# Serine protease inhibitor A3N (Serpina3n) in Rattus norvegicus

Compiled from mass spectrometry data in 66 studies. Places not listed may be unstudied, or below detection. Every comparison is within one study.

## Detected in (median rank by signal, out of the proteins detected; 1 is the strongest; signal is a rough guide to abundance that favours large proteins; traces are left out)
blood serum; no. 52 of 660 (2 studies, 37 to 68)
intestinal fluid; no. 51 of 480 (1 study)
cerebrospinal fluid; no. 66 of 730 (2 studies, 41 to 90)
blood plasma; no. 43 of 230 (3 studies, 26 to 68)
skin; no. 150 of 780 (1 study)
right atrium; no. 640 of 5700 (1 study)
primary hepatocytes; no. 420 of 2200 (1 study)
heart left ventricle; no. 530 of 3400 (3 studies, 320 to 680)
periodontal ligament; no. 130 of 190 (1 study)
left atrium; no. 760 of 5600 (1 study)
right ventricle; no. 650 of 3200 (2 studies, 410 to 890)
submandibular gland; no. 850 of 4700 (1 study)
urine; no. 540 of 1900 (1 study)
saliva; no. 240 of 360 (1 study)
left ventricle; no. 960 of 5400 (1 study)
lung; no. 940 of 5100 (3 studies, 820 to 1800)
heart primordium; no. 1100 of 7200 (1 study)
biotube graft; no. 540 of 1600 (1 study)
heart; no. 620 of 2100 (11 studies, middle half 480 to 840)
cochlea; no. 630 of 2000 (1 study)
ovary; no. 780 of 2400 (1 study)
heart ventricle; no. 760 of 2100 (1 study)
blood; no. 610 of 1400 (1 study)
liver; no. 900 of 2800 (13 studies, middle half 480 to 1200)
plantaris muscle; no. 640 of 1100 (1 study)
lateral septum; no. 1200 of 3800 (1 study)
neurointermediate lobe of pituitary; no. 1700 of 7800 (1 study)
brain; no. 1400 of 3700 (2 studies, 1100 to 1700)
kidney; no. 1500 of 4000 (6 studies, 790 to 2700)
bone marrow mesenchymal stromal cells; no. 2100 of 7300 (1 study)
frontal cortex; no. 2000 of 6700 (1 study)
skeletal muscle; no. 1200 of 2600 (2 studies, 940 to 1600)
testis; no. 1400 of 3000 (4 studies, 780 to 3700)
trigeminal ganglion; no. 1900 of 4800 (1 study)
prostate; no. 1800 of 3900 (1 study)
visual cortex; no. 1300 of 1900 (1 study)
spleen; no. 1500 of 2600 (1 study)
primitive heart tube; no. 2500 of 7100 (1 study)
spinal cord; no. 2400 of 6200 (3 studies, 820 to 4800)
kidney tubules; no. 2700 of 5900 (1 study)
cerebellum molecular layer; no. 2700 of 5100 (1 study)
glomerulus; no. 3400 of 6200 (1 study)
cerebellar white matter; no. 3100 of 4900 (1 study)

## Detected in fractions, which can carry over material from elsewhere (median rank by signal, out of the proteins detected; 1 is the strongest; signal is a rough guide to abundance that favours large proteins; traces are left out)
primary hepatocytes, culture medium; no. 12 of 720 (1 study)
urine, extracellular vesicles; no. 28 of 410 (1 study)
blood plasma, depleted of abundant proteins; no. 41 of 270 (3 studies, 16 to 44)
liver, microsomes; no. 1100 of 5400 (1 study)

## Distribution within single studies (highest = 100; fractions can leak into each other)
heart 100, lung 62, testis 59, skeletal muscle 43, down to brain 6
lung 100, skeletal muscle 48, kidney 28, testis 14

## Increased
Walker 256 tumour-bearing vs healthy control, both sedentary, in blood serum of adult rats: 6.3x (n=5)
trained Walker 256 tumour-bearing vs healthy sedentary control, in blood serum of adult rats: 7.3x (n=5)
MCAO with 1 day reperfusion vs sham, in right cerebral cortex of adult rats: 13x (n=4)
MCAO with 14 days reperfusion vs sham, in right cerebral cortex of adult rats: 2.4x (n=4)
6 h after oleic acid vs before treatment, in lung tissue of rats: 5x (n=3)
24 h after oleic acid vs before treatment, in lung tissue of rats: 6.7x (n=3)
Walker 256 tumour-bearing vs healthy control, both sedentary, in plantaris muscle of adult rats: 4.8x (n=5)
trained Walker 256 tumour-bearing vs healthy sedentary control, in plantaris muscle of adult rats: 4.8x (n=5)
spinal cord injury vs sham-operated control, in T10 spinal cord tissue of adult female rats: 8.6x (n=3)
cryoapplication spinal cord injury site vs intact (15 h), in spinal cord of adult Sprague-Dawley rats: 46x (n=2)

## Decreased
2 µM tebufenpyrad (24 h) vs DMSO solvent control, in primary rat hepatocytes in culture: 1.6x (n=3)

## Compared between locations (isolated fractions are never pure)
defect callus with scaffold vs contralateral bone, diabetic rats, 21 days, in femoral bone tissue of rats: 1.9x higher (n=4)
liver vs brain, in Rattus norvegicus: 6.8x higher (n=8, technical repeats)
lung vs kidney, in Rattus norvegicus: 3.4x higher (n=4)
leg muscle vs kidney, in Rattus norvegicus: 1.9x higher (n=4)
testis vs liver, both fresh frozen, in Rattus norvegicus: 2.4x higher (n=4)
testis vs kidney, in Rattus norvegicus: 1.9x lower (n=4)